# scs2 Vesicle-associated membrane protein-associated protein scs2 in Schizosaccharomyces pombe [O60119]

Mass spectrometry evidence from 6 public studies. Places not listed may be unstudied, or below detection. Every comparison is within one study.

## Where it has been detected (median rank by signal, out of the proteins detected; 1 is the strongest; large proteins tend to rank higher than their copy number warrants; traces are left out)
* cultured cells; rank 370 of 1800 (4 studies, 180 to 470)

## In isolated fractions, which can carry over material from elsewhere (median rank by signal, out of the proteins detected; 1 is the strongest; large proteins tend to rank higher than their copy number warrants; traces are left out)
* cultured cells, culture medium; rank 170 of 2800 (1 study)

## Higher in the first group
* Schizosaccharomyces pombe whole-cell lysates | phosphate-free medium for 8 h vs before starvation | 1.3-fold

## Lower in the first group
* culture medium of Schizosaccharomyces pombe cells grown in defined synthetic medium for 12 h | phosphate starvation for 12 h vs phosphate-replete medium | 1.5-fold (n=3)